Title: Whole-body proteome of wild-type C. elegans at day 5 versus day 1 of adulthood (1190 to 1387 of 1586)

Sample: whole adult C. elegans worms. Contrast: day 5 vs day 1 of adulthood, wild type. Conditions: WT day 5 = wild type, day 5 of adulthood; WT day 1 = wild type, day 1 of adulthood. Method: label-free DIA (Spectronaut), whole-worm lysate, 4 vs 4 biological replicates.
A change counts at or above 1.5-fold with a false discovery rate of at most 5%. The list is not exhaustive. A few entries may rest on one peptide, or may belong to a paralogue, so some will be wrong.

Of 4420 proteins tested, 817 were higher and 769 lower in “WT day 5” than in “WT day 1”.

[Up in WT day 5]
- lin-28, Protein lin-28 | 1.8-fold, 4/4 agree
- set-26, Histone-lysine N-methyltransferase set-26 | 1.8-fold, 4/4 agree
- lsm-5, LSM Sm-like protein | 1.8-fold, 4/4 agree
- ttr-15, Transthyretin-like protein 15 | 1.8-fold, 4/4 agree
- glo-1, Gut granule LOss | 1.7-fold, 4/4 agree
- CELE_R102.2, DUF4440 domain-containing protein | 1.7-fold, 4/4 agree
- sec-6, Exocyst complex component 3 | 1.7-fold, 4/4 agree
- CELE_Y69E1A.5, Phosphatidylethanolamine-binding protein | 1.7-fold, 4/4 agree
- CELE_W08E3.2, Protein CASC3 | 1.7-fold, 4/4 agree
- acbp-1, Acyl-CoA-binding protein homolog 1 | 1.7-fold, 4/4 agree
- sax-7, Sensory AXon guidance | 1.7-fold, 4/4 agree
- rha-1, ATP-dependent RNA helicase A | 1.7-fold, 4/4 agree
- C13B7.6, Uncharacterized protein | 1.7-fold, 4/4 agree
- tppp-1, Tubulin polymerization-promoting protein homolog | 1.7-fold, 4/4 agree
- CELE_Y67D2.7, Early ELOngation arrest | 1.7-fold, 4/4 agree
- grsp-4, Glycine Rich Secreted Protein | 1.7-fold, 4/4 agree
- numr-2, NUclear localized Metal Responsive | 1.7-fold, 4/4 agree
- CELE_F11D5.1, PH domain-containing protein | 1.7-fold, 3/3 agree
- maph-1.2, Microtubule-Associated Protein Homolog | 1.7-fold, 4/4 agree
- C49G7.3, ShKT domain-containing protein | 1.7-fold, 4/4 agree
- lsm-3, LSM Sm-like protein | 1.7-fold, 4/4 agree
- CELE_Y49E10.16, Fungal lipase-type domain-containing protein | 1.7-fold, 4/4 agree
- sod-1, Superoxide dismutase [Cu-Zn] | 1.7-fold, 4/4 agree
- CELE_K08C7.6, GLPGLI family protein | 1.7-fold, 4/4 agree
- CELE_M153.1, Pyrroline-5-carboxylate reductase | 1.7-fold, 4/4 agree
- raga-1, RAs-related GTP-binding protein A | 1.7-fold, 4/4 agree
- prx-19, Putative peroxisomal biogenesis factor 19 | 1.7-fold, 4/4 agree
- pes-8, Patterned Expression Site | 1.7-fold, 2/2 agree
- mdt-30, Glutamine/asparagine-rich protein mdt-30 | 1.7-fold, 4/4 agree
- hpo-32, Remorin_C domain-containing protein | 1.7-fold, 4/4 agree
- tcc-1, Transmembrane and Coiled-Coil protein | 1.7-fold, 4/4 agree
- pabp-2, PolyA Binding Protein (Nuclear) | 1.7-fold, 4/4 agree
- C36C5.12, UPF0376 protein C36C5.12 | 1.7-fold, 4/4 agree
- ebp-1, Microtubule End Binding Protein | 1.7-fold, 4/4 agree
- asfl-1, Probable histone chaperone asf-1-like protein | 1.7-fold, 4/4 agree
- CELE_T28A11.2, T20D4.11-like domain-containing protein | 1.7-fold, 4/4 agree
- CELE_Y73E7A.1, Coiled-coil domain-containing protein | 1.7-fold, 4/4 agree
- icd-1, Transcription factor BTF3 homolog | 1.7-fold, 4/4 agree
- asp-14, ASpartyl Protease | 1.7-fold, 4/4 agree
- T27F2.1, Uncharacterized protein T27F2.1 | 1.7-fold, 4/4 agree
- CELE_T09B4.8, Alanine--glyoxylate aminotransferase 2, mitochondrial | 1.7-fold, 4/4 agree
- sel-13, Suppressor/Enhancer of Lin-12 | 1.7-fold, 4/4 agree
- hmg-5, HMG box-containing protein 5 | 1.7-fold, 4/4 agree
- CELE_F54C9.3, Ovule protein | 1.7-fold, 4/4 agree
- dnj-15, DNaJ domain (Prokaryotic heat shock protein) | 1.7-fold, 4/4 agree
- CELE_Y105E8A.2, Endoplasmic reticulum lectin 1 | 1.7-fold, 4/4 agree
- gst-24, Glutathione S-Transferase | 1.7-fold, 4/4 agree
- stam-1, Signal transducing adapter molecule 1 | 1.7-fold, 4/4 agree
- rsd-6, Tudor domain-containing protein | 1.7-fold, 4/4 agree
- C49C8.5, Fibrinogen C-terminal domain-containing protein | 1.7-fold, 4/4 agree
- CELE_Y53G8AR.6, SAP domain-containing protein | 1.7-fold, 4/4 agree
- coa-7, Cytochrome c oxidase assembly factor 7 homolog | 1.7-fold, 4/4 agree
- CELE_Y42H9AR.1, PDZ GRASP-type domain-containing protein | 1.7-fold, 4/4 agree
- smrd-1, SWI/SNF-related matrix-associated actin-dependent regulator of chromatin subfamily A containing DEAD/H box 1 homolog | 1.7-fold, 4/4 agree
- ssp-35, Sperm Specific family, class P | 1.7-fold, 4/4 agree
- asp-5, ASpartyl Protease | 1.7-fold, 4/4 agree
- mtl-1, Metallothionein-1 | 1.7-fold, 3/3 agree
- Y57A10A.29, Succinate dehydrogenase assembly factor 2, mitochondrial | 1.7-fold, 4/4 agree
- pqn-24, Prion-like-(Q/N-rich)-domain-bearing protein | 1.7-fold, 4/4 agree
- CELE_K11D12.13, BPTI/Kunitz inhibitor domain-containing protein | 1.7-fold, 4/4 agree
- B0205.13, NADH dehydrogenase [ubiquinone] 1 alpha subcomplex subunit 1 | 1.7-fold, 4/4 agree
- lsy-27, Zinc finger protein lsy-27 | 1.7-fold, 4/4 agree
- pgam-5, Serine/threonine-protein phosphatase Pgam5, mitochondrial | 1.7-fold, 4/4 agree
- CELE_K06A9.1, VWFA domain-containing protein | 1.7-fold, 4/4 agree
- ppw-2, Piwi-like protein | 1.7-fold, 4/4 agree
- npp-4, Nuclear Pore complex Protein | 1.7-fold, 4/4 agree
- CELE_F52E4.5, Fucose-specific lectin | 1.7-fold, 4/4 agree
- lsm-4, Probable U6 snRNA-associated Sm-like protein LSm4 | 1.7-fold, 4/4 agree
- CELE_K03E5.2, CaLponIn-liKe proteins | 1.7-fold, 4/4 agree
- gpd-1, Glyceraldehyde-3-phosphate dehydrogenase 1 | 1.7-fold, 4/4 agree
- cal-5, CALmodulin related genes | 1.7-fold, 4/4 agree
- F37C4.5, Protein F37C4.5 | 1.7-fold, 4/4 agree
- app-1, Xaa-Pro aminopeptidase app-1 | 1.7-fold, 4/4 agree
- let-70, Ubiquitin-conjugating enzyme E2 2 | 1.7-fold, 4/4 agree
- B0303.7, Uncharacterized protein B0303.7 | 1.7-fold, 4/4 agree
- aagr-3, Acid Alpha Glucosidase Relate | 1.7-fold, 4/4 agree
- rpb-2, DNA-directed RNA polymerase II subunit RPB2 | 1.7-fold, 4/4 agree
- C27B7.9, INSulin related | 1.7-fold, 4/4 agree
- CELE_F15E6.6, Xanthine dehydrogenase | 1.7-fold, 4/4 agree
- dpm-1, Dolichol Phosphate Mannosyltransferase | 1.7-fold, 4/4 agree
- gpx-5, Glutathione peroxidase | 1.7-fold, 4/4 agree
- clec-50, C-type LECtin | 1.7-fold, 4/4 agree
- cpl-1, Cathepsin L-like | 1.7-fold, 4/4 agree
- CELE_F19F10.3, DUF4440 domain-containing protein | 1.7-fold, 4/4 agree
- mrpl-39, Mitochondrial Ribosomal Protein, Large | 1.7-fold, 3/3 agree
- gsnl-1, Gelsolin-like protein 1 | 1.7-fold, 4/4 agree
- CELE_T23E7.2, Aggrecan core protein | 1.7-fold, 4/4 agree
- CELE_F30A10.14, Saposin B-type domain-containing protein | 1.7-fold, 4/4 agree
- hsp-4, Endoplasmic reticulum chaperone BiP homolog | 1.6-fold, 4/4 agree
- C23G10.2, RutC family protein C23G10.2 | 1.6-fold, 4/4 agree
- CELE_F54E4.3, DUF19 domain-containing protein | 1.6-fold, 4/4 agree
- CELE_F09E5.7, PI31_Prot_N domain-containing protein | 1.6-fold, 4/4 agree
- CELE_Y17G7B.17, Myeloid leukemia factor | 1.6-fold, 3/3 agree
- prdx-3, Probable peroxiredoxin prdx-3 | 1.6-fold, 4/4 agree
- C34B2.5, TPR_REGION domain-containing protein | 1.6-fold, 4/4 agree
- him-4, High Incidence of Males (Increased X chromosome loss) | 1.6-fold, 4/4 agree
- cyn-10, Peptidyl-prolyl cis-trans isomerase 10 | 1.6-fold, 4/4 agree
- F40A3.3, Phosphatidylethanolamine-binding protein homolog F40A3.3 | 1.6-fold, 4/4 agree
- CELE_Y25C1A.13, Delta(3,5)-Delta(2,4)-dienoyl-CoA isomerase, mitochondrial | 1.6-fold, 4/4 agree

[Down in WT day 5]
- dnc-1, DyNactin Complex component | 1.7-fold, 4/4 agree
- C49F8.3, Domain of unknown function DB domain-containing protein | 1.7-fold, 4/4 agree
- hacd-1, Hydroxy-Acyl-CoA Dehydrogenase | 1.7-fold, 4/4 agree
- poml-2, PON (Paraoxonase) and MEC-6 Like | 1.7-fold, 4/4 agree
- CELE_F13D12.5, Transmembrane protein | 1.7-fold, 4/4 agree
- C05C10.3, Probable succinyl-CoA:3-ketoacid coenzyme A transferase, mitochondrial | 1.7-fold, 4/4 agree
- CELE_F45H10.2, Cytochrome b-c1 complex subunit 8 | 1.7-fold, 4/4 agree
- apm-1, AdaPtin, Mu/medium chain (Clathrin associated complex) | 1.7-fold, 4/4 agree
- spg-7, AFG3-like protein spg-7 | 1.7-fold, 4/4 agree
- trd-1, Tetratricopeptide repeat-containing protein trd-1 | 1.7-fold, 4/4 agree
- tufm-1, Elongation factor Tu homologue | 1.7-fold, 4/4 agree
- C09G9.1, GtrA-like protein domain-containing protein | 1.7-fold, 3/3 agree
- rpl-23A.2, Large ribosomal subunit protein uL23B | 1.7-fold, 4/4 agree
- sfxn-1.5, Sideroflexin | 1.7-fold, 4/4 agree
- eel-1, Enhancer of EfL-1 mutant phenotype | 1.7-fold, 4/4 agree
- mccc-1, MethylCrotonoyl-Coenzyme A Carboxylase (Alpha) | 1.7-fold, 4/4 agree
- mrps-9, Small ribosomal subunit protein uS9m | 1.7-fold, 4/4 agree
- gld-1, Female germline-specific tumor suppressor gld-1 | 1.7-fold, 4/4 agree
- rpl-23, Large ribosomal subunit protein uL14 | 1.7-fold, 4/4 agree
- CELE_F56B3.11, Mitochondrial import inner membrane translocase subunit Tim21 | 1.7-fold, 4/4 agree
- timm-23, Translocase, Inner Mitochondrial Membrane | 1.7-fold, 4/4 agree
- acp-6, ACid Phosphatase family | 1.7-fold, 4/4 agree
- phat-4, PHAryngeal gland Toxin-related | 1.7-fold, 4/4 agree
- T05G5.5, Uncharacterized protein T05G5.5 | 1.7-fold, 4/4 agree
- pmp-5, Peroxisomal Membrane Protein related | 1.7-fold, 4/4 agree
- aagr-4, Acid Alpha Glucosidase Relate | 1.7-fold, 4/4 agree
- clec-63, C-type LECtin | 1.7-fold, 4/4 agree
- CELE_Y59E9AL.2, Nematode Specific Peptide family | 1.7-fold, 4/4 agree
- nkb-1, Sodium/potassium-transporting ATPase subunit beta-1 | 1.7-fold, 4/4 agree
- tkt-1, TransKeTolase homolog | 1.7-fold, 4/4 agree
- CELE_F07C3.2, UPF0506 domain-containing protein | 1.7-fold, 2/2 agree
- CELE_Y71G10AL.1, RRM domain-containing protein | 1.7-fold, 4/4 agree
- CELE_Y38F2AR.9, Protein transport protein Sec61 subunit beta | 1.7-fold, 4/4 agree
- sec-61, Yeast SEC homolog | 1.7-fold, 4/4 agree
- mrpl-13, Mitochondrial Ribosomal Protein, Large | 1.7-fold, 4/4 agree
- CELE_T10F2.2, Mitochondrial ornithine transporter 1 | 1.7-fold, 4/4 agree
- 2O16, 2O16 | 1.7-fold, 4/4 agree
- ddx-27, DEAD boX helicase homolog | 1.7-fold, 4/4 agree
- cbs-1, Cystathionine beta-synthase cbs-1 | 1.7-fold, 4/4 agree
- pptr-1, Serine/threonine-protein phosphatase 2A regulatory subunit pptr-1 | 1.7-fold, 4/4 agree
- F52B11.2, Probable phosphomannomutase | 1.7-fold, 4/4 agree
- clec-41, C-type LECtin | 1.7-fold, 4/4 agree
- miro-1, Mitochondrial Rho GTPase 1 | 1.7-fold, 4/4 agree
- tofu-6, Embryonic developmental protein tofu-6 | 1.7-fold, 4/4 agree
- ldp-1, Lipid droplet localized protein | 1.7-fold, 4/4 agree
- coq-5, 2-methoxy-6-polyprenyl-1,4-benzoquinol methylase, mitochondrial | 1.6-fold, 4/4 agree
- lpd-6, LiPid Depleted | 1.6-fold, 4/4 agree
- ivd-1, IsoValeryl-CoA Dehydrogenase | 1.6-fold, 4/4 agree
- clec-57, C-type LECtin | 1.6-fold, 4/4 agree
- CELE_F33H2.6, Regulator of microtubule dynamics protein 1 | 1.6-fold, 4/4 agree
- CELE_Y71G12B.6, NAD(P)-binding domain-containing protein | 1.6-fold, 4/4 agree
- misc-1, Mitochondrial 2-oxoglutarate/malate carrier protein | 1.6-fold, 4/4 agree
- CELE_D2030.2, ATP-dependent Clp protease ATP-binding subunit clpX-like, mitochondrial | 1.6-fold, 4/4 agree
- C01B10.8, Methyltransferase domain-containing protein | 1.6-fold, 4/4 agree
- emc-3, ER membrane protein complex subunit 3 | 1.6-fold, 4/4 agree
- erh-2, Enhancer of rudimentary homolog 2 | 1.6-fold, 4/4 agree
- sec-61.G, Protein transport protein Sec61 subunit gamma | 1.6-fold, 4/4 agree
- CELE_F10E7.5, Ribosome assembly factor mrt4 | 1.6-fold, 4/4 agree
- rpl-4, Large ribosomal subunit protein uL4 | 1.6-fold, 4/4 agree
- elo-2, Long chain fatty acid elongase 2 | 1.6-fold, 4/4 agree
- deps-1, P-granule-associated protein deps-1 | 1.6-fold, 4/4 agree
- ZK669.3, GILT-like protein ZK669.3 | 1.6-fold, 4/4 agree
- his-1, Histone H4 | 1.6-fold, 4/4 agree
- unc-132, NadR/Ttd14 AAA domain-containing protein | 1.6-fold, 4/4 agree
- mtch-1, MiTochondrial Carrier Homolog | 1.6-fold, 4/4 agree
- F14E5.2, Golgi apparatus protein 1 homolog | 1.6-fold, 4/4 agree
- rpt-3, Probable 26S proteasome regulatory subunit 6B | 1.6-fold, 4/4 agree
- fip-5, Fungus-Induced Protein | 1.6-fold, 4/4 agree
- CELE_E02D9.1, K Homology domain-containing protein | 1.6-fold, 4/4 agree
- gst-6, Probable glutathione S-transferase 6 | 1.6-fold, 4/4 agree
- ile-1, ERGIC-53-like protein | 1.6-fold, 4/4 agree
- mrps-11, Mitochondrial Ribosomal Protein, Small | 1.6-fold, 4/4 agree
- abts-1, Anion exchange protein | 1.6-fold, 4/4 agree
- CELE_T01B7.5, Sas10 C-terminal domain-containing protein | 1.6-fold, 4/4 agree
- erp-44.2, Endoplasmic reticulum resident protein 44.2 | 1.6-fold, 4/4 agree
- pho-11, Putative acid phosphatase 11 | 1.6-fold, 3/3 agree
- CELE_F53F1.2, NADP-dependent oxidoreductase domain-containing protein | 1.6-fold, 4/4 agree
- prp-19, Pre-mRNA-processing factor 19 | 1.6-fold, 4/4 agree
- inx-16, Innexin-16 | 1.6-fold, 4/4 agree
- lmp-1, LAMP family protein lmp-1 | 1.6-fold, 4/4 agree
- C48B6.2, U3 small nucleolar ribonucleoprotein protein imp3 | 1.6-fold, 4/4 agree
- tdo-2, Tryptophan 2,3-dioxygenase | 1.6-fold, 4/4 agree
- gfat-2, Glutamine-Fructose 6-phosphate AminoTransferase homolog | 1.6-fold, 4/4 agree
- zig-9, 2 (Zwei) IG domain protein | 1.6-fold, 4/4 agree
- amt-4, Ammonium transporter | 1.6-fold, 4/4 agree
- pgp-2, P-GlycoProtein related | 1.6-fold, 4/4 agree
- CELE_Y71H10B.1, Cytosolic purine 5'-nucleotidase | 1.6-fold, 4/4 agree
- cpt-2, Carnitine Palmitoyl Transferase | 1.6-fold, 4/4 agree
- CELE_Y54G11A.2, Coiled-coil domain-containing protein 25 | 1.6-fold, 4/4 agree
- C14F11.4, AIP3 domain-containing protein | 1.6-fold, 4/4 agree
- vit-3, Vitellogenin-3 | 1.6-fold, 4/4 agree
- hphd-1, Hydroxyacid-oxoacid transhydrogenase, mitochondrial | 1.6-fold, 4/4 agree
- F54D1.6, Uncharacterized protein F54D1.6 | 1.6-fold, 4/4 agree
- CELE_K09G1.1, MARVEL domain-containing protein | 1.6-fold, 4/4 agree
- gcn-1, GCN (Yeast General Control Nondrepressible) homolog | 1.6-fold, 4/4 agree
- cope-1, Coatomer subunit epsilon | 1.6-fold, 4/4 agree
- C46C2.2, Major facilitator superfamily (MFS) profile domain-containing protein | 1.6-fold, 4/4 agree
- gspd-1, Glucose-6-phosphate 1-dehydrogenase | 1.6-fold, 4/4 agree
- dlat-2, DihydroLipoyllysine-residue AcetylTransferase | 1.6-fold, 4/4 agree